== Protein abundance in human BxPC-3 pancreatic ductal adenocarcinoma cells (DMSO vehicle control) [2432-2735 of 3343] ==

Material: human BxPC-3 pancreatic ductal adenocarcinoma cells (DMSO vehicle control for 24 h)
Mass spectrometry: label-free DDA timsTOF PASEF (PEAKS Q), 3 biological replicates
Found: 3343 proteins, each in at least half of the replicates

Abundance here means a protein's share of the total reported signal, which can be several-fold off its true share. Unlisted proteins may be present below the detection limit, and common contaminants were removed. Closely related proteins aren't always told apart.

SLC7A11 – Cystine/glutamate transporter — 24 ppm
PARVA – Alpha-parvin — 24 ppm
BRD2 – Bromodomain-containing protein 2 — 24 ppm
TMED5 – Transmembrane emp24 domain-containing protein 5 — 24 ppm
MRPS14 – Small ribosomal subunit protein uS14m — 24 ppm
KIF11 – Kinesin-like protein KIF11 — 24 ppm
AIDA – Axin interactor, dorsalization-associated protein — 24 ppm
FAH – Fumarylacetoacetase — 24 ppm
EIF2AK4 – eIF-2-alpha kinase GCN2 — 24 ppm
THNSL1 – Threonine synthase-like 1 — 24 ppm
EXOSC5 – Exosome complex component RRP46 — 24 ppm
TOR1B – Torsin-1B — 24 ppm
PRPF31 – U4/U6 small nuclear ribonucleoprotein Prp31 — 24 ppm
FNTB – Protein farnesyltransferase subunit beta — 24 ppm
COMMD3 – COMM domain-containing protein 3 — 24 ppm
AKT1S1 – Proline-rich AKT1 substrate 1 — 24 ppm
CASP6 – Caspase-6 — 24 ppm
EXOSC7 – Exosome complex component RRP42 — 24 ppm
POMK – Protein O-mannose kinase — 23 ppm
SNW1 – SNW domain-containing protein 1 — 23 ppm
RPAP1 – RNA polymerase II-associated protein 1 — 23 ppm
NOP16 – Nucleolar protein 16 — 23 ppm
GRSF1 – G-rich sequence factor 1 — 23 ppm
SMNDC1 – Survival of motor neuron-related-splicing factor 30 — 23 ppm
TMBIM6 – Bax inhibitor 1 — 23 ppm
PWP2 – Periodic tryptophan protein 2 homolog — 23 ppm
ESF1 – ESF1 homolog — 23 ppm
SMARCAD1 – SWI/SNF-related matrix-associated actin-dependent regulator of chromatin subfamily A containing DEAD/H box 1 — 23 ppm
MIX23 – Protein MIX23 — 23 ppm
LRBA – Lipopolysaccharide-responsive and beige-like anchor protein — 23 ppm
TIMMDC1 – Complex I assembly factor TIMMDC1, mitochondrial — 23 ppm
IFITM3 – Interferon-induced transmembrane protein 3 — 23 ppm
FKBP5 – Peptidyl-prolyl cis-trans isomerase FKBP5 — 23 ppm
EMC7 – Endoplasmic reticulum membrane protein complex subunit 7 — 23 ppm
TAX1BP1 – Tax1-binding protein 1 — 23 ppm
GNPAT – Dihydroxyacetone phosphate acyltransferase — 23 ppm
COG6 – Conserved oligomeric Golgi complex subunit 6 — 23 ppm
CLASP2 – CLIP-associating protein 2 — 23 ppm
SNX17 – Sorting nexin-17 — 23 ppm
PPP2R2A – Serine/threonine-protein phosphatase 2A 55 kDa regulatory subunit B alpha isoform — 23 ppm
TXNDC9 – Thioredoxin domain-containing protein 9 — 23 ppm
MLST8 – Target of rapamycin complex subunit LST8 — 23 ppm
NECTIN1 – Nectin-1 — 22 ppm
RETSAT – All-trans-retinol 13,14-reductase — 22 ppm
GTF3C4 – General transcription factor 3C polypeptide 4 — 22 ppm
UQCC2 – Ubiquinol-cytochrome c reductase complex assembly factor 2 — 22 ppm
NUP153 – Nuclear pore complex protein Nup153 — 22 ppm
LRCH4 – Leucine-rich repeat and calponin homology domain-containing protein 4 — 22 ppm
CDK4 – Cyclin-dependent kinase 4 — 22 ppm
RETREG3 – Reticulophagy regulator 3 — 22 ppm
RIOK3 – Serine/threonine-protein kinase RIO3 — 22 ppm
ORC3 – Origin recognition complex subunit 3 — 22 ppm
DAPK3 – Death-associated protein kinase 3 — 22 ppm
CHCHD6 – MICOS complex subunit MIC25 — 22 ppm
ISOC2 – Isochorismatase domain-containing protein 2 — 22 ppm
RRAGA – Ras-related GTP-binding protein A — 22 ppm
PIK3C2A – Phosphatidylinositol 4-phosphate 3-kinase C2 domain-containing subunit alpha — 22 ppm
GRB7 – Growth factor receptor-bound protein 7 — 22 ppm
SMCHD1 – Structural maintenance of chromosomes flexible hinge domain-containing protein 1 — 22 ppm
DAAM1 – Disheveled-associated activator of morphogenesis 1 — 22 ppm
MED14 – Mediator of RNA polymerase II transcription subunit 14 — 22 ppm
STX4 – Syntaxin-4 — 22 ppm
PPP4R2 – Serine/threonine-protein phosphatase 4 regulatory subunit 2 — 22 ppm
OAS1 – 2'-5'-oligoadenylate synthase 1 — 22 ppm
SH2D3A – SH2 domain-containing protein 3A — 22 ppm
UBE2Z – Ubiquitin-conjugating enzyme E2 Z — 22 ppm
SARS2 – Serine--tRNA ligase, mitochondrial — 22 ppm
BNIP2 – BCL2/adenovirus E1B 19 kDa protein-interacting protein 2 — 22 ppm
EHBP1L1 – EH domain-binding protein 1-like protein 1 — 22 ppm
DHRS1 – Dehydrogenase/reductase SDR family member 1 — 22 ppm
GLA – Alpha-galactosidase A — 22 ppm
FANCD2 – Fanconi anemia group D2 protein — 22 ppm
SAP130 – Histone deacetylase complex subunit SAP130 — 22 ppm
SCYL2 – SCY1-like protein 2 — 22 ppm
ABHD14B – Putative protein-lysine deacylase ABHD14B — 22 ppm
WDR33 – pre-mRNA 3' end processing protein WDR33 — 21 ppm
RCL1 – RNA 3'-terminal phosphate cyclase-like protein — 21 ppm
DNAJC2 – DnaJ homolog subfamily C member 2 — 21 ppm
MRPS10 – Small ribosomal subunit protein uS10m — 21 ppm
TMSB10 – Thymosin beta-10 — 21 ppm
NDUFA6 – NADH dehydrogenase [ubiquinone] 1 alpha subcomplex subunit 6 — 21 ppm
DNAJC21 – DnaJ homolog subfamily C member 21 — 21 ppm
GATAD2A – Transcriptional repressor p66-alpha — 21 ppm
P3H1 – Prolyl 3-hydroxylase 1 — 21 ppm
HSPB8 – Heat shock protein beta-8 — 21 ppm
POP4 – Ribonuclease P protein subunit p29 — 21 ppm
PIN4 – Peptidyl-prolyl cis-trans isomerase NIMA-interacting 4 — 21 ppm
CIRBP – Cold-inducible RNA-binding protein — 21 ppm
ZNF385A – Zinc finger protein 385A — 21 ppm
IL1RN – Interleukin-1 receptor antagonist protein — 21 ppm
ZC3HAV1L – Zinc finger CCCH-type antiviral protein 1-like — 21 ppm
XPNPEP1 – Xaa-Pro aminopeptidase 1 — 21 ppm
DNPH1 – 5-hydroxymethyl-dUMP N-hydrolase — 21 ppm
COBLL1 – Cordon-bleu protein-like 1 — 21 ppm
SRSF11 – Serine/arginine-rich splicing factor 11 — 21 ppm
TUT7 – Terminal uridylyltransferase 7 — 21 ppm
DOCK9 – Dedicator of cytokinesis protein 9 — 21 ppm
ARMCX3 – Armadillo repeat-containing X-linked protein 3 — 21 ppm
CASP3 – Caspase-3 — 21 ppm
DEF6 – Differentially expressed in FDCP 6 homolog — 21 ppm
NXN – Nucleoredoxin — 21 ppm
GSK3B – Glycogen synthase kinase-3 beta — 21 ppm
CBFB – Core-binding factor subunit beta — 21 ppm
RCC1L – RCC1-like G exchanging factor-like protein — 20 ppm
MPI – Mannose-6-phosphate isomerase — 20 ppm
CKB – Creatine kinase B-type — 20 ppm
TMED3 – Transmembrane emp24 domain-containing protein 3 — 20 ppm
SPIN1 – Spindlin-1 — 20 ppm
VPS53 – Vacuolar protein sorting-associated protein 53 homolog — 20 ppm
SLC4A7 – Sodium bicarbonate cotransporter 3 — 20 ppm
COG3 – Conserved oligomeric Golgi complex subunit 3 — 20 ppm
FLAD1 – FAD synthase — 20 ppm
MLLT1 – Protein ENL — 20 ppm
ATP6V0D1 – V-type proton ATPase subunit d 1 — 20 ppm
MAU2 – MAU2 chromatid cohesion factor homolog — 20 ppm
TRAFD1 – TRAF-type zinc finger domain-containing protein 1 — 20 ppm
RAB5B – Ras-related protein Rab-5B — 20 ppm
VCPIP1 – Deubiquitinating protein VCPIP1 — 20 ppm
PPP4C – Serine/threonine-protein phosphatase 4 catalytic subunit — 20 ppm
ANKFY1 – Rabankyrin-5 — 20 ppm
SPOUT1 – 28S rRNA (uridine-N(3))-methyltransferase — 20 ppm
MTX2 – Metaxin-2 — 20 ppm
MRPL39 – Large ribosomal subunit protein mL39 — 20 ppm
IQGAP3 – Ras GTPase-activating-like protein IQGAP3 — 20 ppm
TFIP11 – Tuftelin-interacting protein 11 — 20 ppm
AKAP9 – A-kinase anchor protein 9 — 20 ppm
PPIH – Peptidyl-prolyl cis-trans isomerase H — 20 ppm
SEC24A – Protein transport protein Sec24A — 20 ppm
EXOSC1 – Exosome complex component CSL4 — 20 ppm
MSH3 – DNA mismatch repair protein Msh3 — 20 ppm
PPP5C – Serine/threonine-protein phosphatase 5 — 20 ppm
CHM – Rab proteins geranylgeranyltransferase component A 1 — 20 ppm
DIABLO – Diablo IAP-binding mitochondrial protein — 20 ppm
FST – Follistatin — 20 ppm
CKAP2 – Cytoskeleton-associated protein 2 — 20 ppm
PPME1 – Protein phosphatase methylesterase 1 — 20 ppm
RAB32 – Ras-related protein Rab-32 — 20 ppm
OTUD7B – OTU domain-containing protein 7B — 20 ppm
SERPINB9 – Serpin B9 — 20 ppm
TARBP1 – tRNA (guanosine(18)-2'-O)-methyltransferase TARBP1 — 20 ppm
SCARB2 – Lysosome membrane protein 2 — 20 ppm
ANAPC7 – Anaphase-promoting complex subunit 7 — 20 ppm
ASF1B – Histone chaperone ASF1B — 20 ppm
DDX41 – Probable ATP-dependent RNA helicase DDX41 — 20 ppm
SMARCD1 – SWI/SNF-related matrix-associated actin-dependent regulator of chromatin subfamily D member 1 — 20 ppm
YES1 – Tyrosine-protein kinase Yes — 20 ppm
RRM2 – Ribonucleoside-diphosphate reductase subunit M2 — 20 ppm
GOSR1 – Golgi SNAP receptor complex member 1 — 20 ppm
RMDN3 – Regulator of microtubule dynamics protein 3 — 20 ppm
RACGAP1 – Rac GTPase-activating protein 1 — 20 ppm
KCNAB2 – Voltage-gated potassium channel subunit beta-2 — 20 ppm
XPNPEP3 – Xaa-Pro aminopeptidase 3 — 20 ppm
BCS1L – Mitochondrial chaperone BCS1 — 19 ppm
AP3M1 – AP-3 complex subunit mu-1 — 19 ppm
PTPN9 – Tyrosine-protein phosphatase non-receptor type 9 — 19 ppm
CNOT10 – CCR4-NOT transcription complex subunit 10 — 19 ppm
PPP1R18 – Phostensin — 19 ppm
MDC1 – Mediator of DNA damage checkpoint protein 1 — 19 ppm
SNF8 – Vacuolar-sorting protein SNF8 — 19 ppm
MRPL16 – Large ribosomal subunit protein uL16m — 19 ppm
MYO9B – Unconventional myosin-IXb — 19 ppm
OAS2 – 2'-5'-oligoadenylate synthase 2 — 19 ppm
NMD3 – 60S ribosomal export protein NMD3 — 19 ppm
FBXO22 – F-box only protein 22 — 19 ppm
ARHGAP17 – Rho GTPase-activating protein 17 — 19 ppm
SLC38A1 – Sodium-coupled neutral amino acid symporter 1 — 19 ppm
SERF2 – Small EDRK-rich factor 2 — 19 ppm
CYB5A – Cytochrome b5 — 19 ppm
CCDC97 – Coiled-coil domain-containing protein 97 — 19 ppm
OASL – 2'-5'-oligoadenylate synthase-like protein — 19 ppm
BCLAF1 – Bcl-2-associated transcription factor 1 — 19 ppm
ANAPC5 – Anaphase-promoting complex subunit 5 — 19 ppm
UQCC1 – Ubiquinol-cytochrome c reductase complex assembly factor 1 — 19 ppm
LMAN2 – Vesicular integral-membrane protein VIP36 — 19 ppm
PPP2R1B – Serine/threonine-protein phosphatase 2A 65 kDa regulatory subunit A beta isoform — 19 ppm
DOCK6 – Dedicator of cytokinesis protein 6 — 19 ppm
RDH14 – Retinol dehydrogenase 14 — 19 ppm
ARID2 – AT-rich interactive domain-containing protein 2 — 19 ppm
TNS4 – Tensin-4 — 19 ppm
RBM27 – RNA-binding protein 27 — 19 ppm
CDKN2AIP – CDKN2A-interacting protein — 19 ppm
CDC20 – Cell division cycle protein 20 homolog — 19 ppm
DNAJC9 – DnaJ homolog subfamily C member 9 — 19 ppm
FKBP8 – Peptidyl-prolyl cis-trans isomerase FKBP8 — 19 ppm
MRPL43 – Large ribosomal subunit protein mL43 — 19 ppm
ARHGAP5 – Rho GTPase-activating protein 5 — 19 ppm
PPIL1 – Peptidyl-prolyl cis-trans isomerase-like 1 — 19 ppm
TRIP4 – Activating signal cointegrator 1 — 19 ppm
RNF20 – E3 ubiquitin-protein ligase BRE1A — 19 ppm
VILL – Villin-like protein — 18 ppm
CBL – E3 ubiquitin-protein ligase CBL — 18 ppm
CDC16 – Cell division cycle protein 16 homolog — 18 ppm
PPP1R10 – Serine/threonine-protein phosphatase 1 regulatory subunit 10 — 18 ppm
RRAGC – Ras-related GTP-binding protein C — 18 ppm
B4GALT1 – Beta-1,4-galactosyltransferase 1 — 18 ppm
DOCK1 – Dedicator of cytokinesis protein 1 — 18 ppm
ADISSP – Adipose-secreted signaling protein — 18 ppm
ABHD10 – Palmitoyl-protein thioesterase ABHD10, mitochondrial — 18 ppm
BCKDK – Branched-chain alpha-ketoacid dehydrogenase kinase — 18 ppm
FNTA – Protein farnesyltransferase/geranylgeranyltransferase type-1 subunit alpha — 18 ppm
PRRC2A – Protein PRRC2A — 18 ppm
SH3BGRL – Adapter SH3BGRL — 18 ppm
PPOX – Protoporphyrinogen oxidase — 18 ppm
BRAT1 – Integrator complex assembly factor BRAT1 — 18 ppm
APP – Amyloid-beta precursor protein — 18 ppm
ARID1A – AT-rich interactive domain-containing protein 1A — 18 ppm
VPS37B – Vacuolar protein sorting-associated protein 37B — 18 ppm
RNF114 – E3 ubiquitin-protein ligase RNF114 — 18 ppm
LRRC8A – Volume-regulated anion channel subunit LRRC8A — 18 ppm
NMRAL1 – NmrA-like family domain-containing protein 1 — 18 ppm
CCDC25 – Coiled-coil domain-containing protein 25 — 18 ppm
MANF – Mesencephalic astrocyte-derived neurotrophic factor — 18 ppm
ACY1 – Aminoacylase-1 — 18 ppm
JAG1 – Protein jagged-1 — 18 ppm
BCKDHA – 2-oxoisovalerate dehydrogenase subunit alpha, mitochondrial — 18 ppm
SUMF2 – Inactive C-alpha-formylglycine-generating enzyme 2 — 18 ppm
NMI – N-myc-interactor — 17 ppm
DIMT1 – Dimethyladenosine transferase — 17 ppm
EXOSC4 – Exosome complex component RRP41 — 17 ppm
FKBP2 – Peptidyl-prolyl cis-trans isomerase FKBP2 — 17 ppm
ATG5 – Autophagy protein 5 — 17 ppm
MRPL11 – Large ribosomal subunit protein uL11m — 17 ppm
MTX1 – Metaxin-1 — 17 ppm
NOL10 – Nucleolar protein 10 — 17 ppm
POGZ – Pogo transposable element with ZNF domain — 17 ppm
LRRC41 – Leucine-rich repeat-containing protein 41 — 17 ppm
ITPA – Inosine triphosphate pyrophosphatase — 17 ppm
KPNA6 – Importin subunit alpha-7 — 17 ppm
CSNK1G3 – Casein kinase I isoform gamma-3 — 17 ppm
GATD3 – Glutamine amidotransferase-like class 1 domain-containing protein 3, mitochondrial — 17 ppm
TMEM209 – Transmembrane protein 209 — 17 ppm
CWC22 – Pre-mRNA-splicing factor CWC22 homolog — 17 ppm
TARBP2 – RISC-loading complex subunit TARBP2 — 17 ppm
CDIPT – CDP-diacylglycerol--inositol 3-phosphatidyltransferase — 17 ppm
UQCRQ – Cytochrome b-c1 complex subunit 8 — 17 ppm
RPS27L – Ribosomal protein eS27-like — 17 ppm
SH3GLB2 – Endophilin-B2 — 17 ppm
CYP4F12 – Cytochrome P450 4F12 — 17 ppm
MAPKAPK2 – MAP kinase-activated protein kinase 2 — 17 ppm
PPAT – Amidophosphoribosyltransferase — 17 ppm
CTTNBP2NL – CTTNBP2 N-terminal-like protein — 17 ppm
ELOB – Elongin-B — 17 ppm
DUSP12 – Dual specificity protein phosphatase 12 — 17 ppm
LLGL1 – Lethal(2) giant larvae protein homolog 1 — 17 ppm
MAVS – Mitochondrial antiviral-signaling protein — 17 ppm
UBE2D3 – Ubiquitin-conjugating enzyme E2 D3 — 16 ppm
AK3 – GTP:AMP phosphotransferase AK3, mitochondrial — 16 ppm
EHHADH – Peroxisomal bifunctional enzyme — 16 ppm
ARMH3 – Armadillo-like helical domain-containing protein 3 — 16 ppm
FTSJ3 – pre-rRNA 2'-O-ribose RNA methyltransferase FTSJ3 — 16 ppm
RGS10 – Regulator of G-protein signaling 10 — 16 ppm
MRPL18 – Large ribosomal subunit protein uL18m — 16 ppm
RRP9 – U3 small nucleolar RNA-interacting protein 2 — 16 ppm
C1orf52 – UPF0690 protein C1orf52 — 16 ppm
KPNA2 – Importin subunit alpha-1 — 16 ppm
ARID1B – AT-rich interactive domain-containing protein 1B — 16 ppm
PTPN6 – Tyrosine-protein phosphatase non-receptor type 6 — 16 ppm
BAZ1A – Bromodomain adjacent to zinc finger domain protein 1A — 16 ppm
GIT1 – ARF GTPase-activating protein GIT1 — 16 ppm
FANCI – Fanconi anemia group I protein — 16 ppm
UNG – Uracil-DNA glycosylase — 16 ppm
OPLAH – 5-oxoprolinase — 16 ppm
GNAQ – Guanine nucleotide-binding protein G(q) subunit alpha — 16 ppm
CDK5 – Cyclin-dependent kinase 5 — 16 ppm
MPHOSPH6 – M-phase phosphoprotein 6 — 16 ppm
TRIM32 – E3 ubiquitin-protein ligase TRIM32 — 16 ppm
NAA35 – N-alpha-acetyltransferase 35, NatC auxiliary subunit — 16 ppm
PPP1R11 – E3 ubiquitin-protein ligase PPP1R11 — 16 ppm
NEK9 – Serine/threonine-protein kinase Nek9 — 16 ppm
AHCTF1 – Protein ELYS — 16 ppm
PTPRK – Receptor-type tyrosine-protein phosphatase kappa — 16 ppm
ATR – Serine/threonine-protein kinase ATR — 16 ppm
INTS9 – Integrator complex subunit 9 — 16 ppm
LYPLAL1 – Lysophospholipase-like protein 1 — 16 ppm
SCRIB – Protein scribble homolog — 16 ppm
PUM3 – Pumilio homolog 3 — 16 ppm
MRPS18B – Small ribosomal subunit protein mS40 — 16 ppm
ZC3H4 – Zinc finger CCCH domain-containing protein 4 — 16 ppm
KRAS – GTPase KRas — 16 ppm
POLDIP3 – Polymerase delta-interacting protein 3 — 16 ppm
DHTKD1 – 2-oxoadipate dehydrogenase complex component E1 — 16 ppm
GTF2E1 – General transcription factor IIE subunit 1 — 16 ppm
MIDEAS – Mitotic deacetylase-associated SANT domain protein — 16 ppm
POLR2C – DNA-directed RNA polymerase II subunit RPB3 — 16 ppm
SCOC – Short coiled-coil protein — 16 ppm
RBM10 – RNA-binding protein 10 — 16 ppm
COQ5 – 2-methoxy-6-polyprenyl-1,4-benzoquinol methylase, mitochondrial — 16 ppm
DST – Dystonin — 16 ppm
ILKAP – Integrin-linked kinase-associated serine/threonine phosphatase 2C — 16 ppm
MAP3K4 – Mitogen-activated protein kinase kinase kinase 4 — 16 ppm
KLHDC4 – Kelch domain-containing protein 4 — 16 ppm
ELMO3 – Engulfment and cell motility protein 3 — 15 ppm
AKAP8 – A-kinase anchor protein 8 — 15 ppm
RBM7 – RNA-binding protein 7 — 15 ppm
EEF2K – Eukaryotic elongation factor 2 kinase — 15 ppm
AFF4 – AF4/FMR2 family member 4 — 15 ppm
SIRT5 – NAD-dependent protein deacylase sirtuin-5, mitochondrial — 15 ppm
ASH2L – Set1/Ash2 histone methyltransferase complex subunit ASH2 — 15 ppm
SCAF1 – Splicing factor, arginine/serine-rich 19 — 15 ppm
GPATCH8 – G patch domain-containing protein 8 — 15 ppm
ARAP3 – Arf-GAP with Rho-GAP domain, ANK repeat and PH domain-containing protein 3 — 15 ppm
PDCL3 – Phosducin-like protein 3 — 15 ppm
MVK – Mevalonate kinase — 15 ppm
MED31 – Mediator of RNA polymerase II transcription subunit 31 — 15 ppm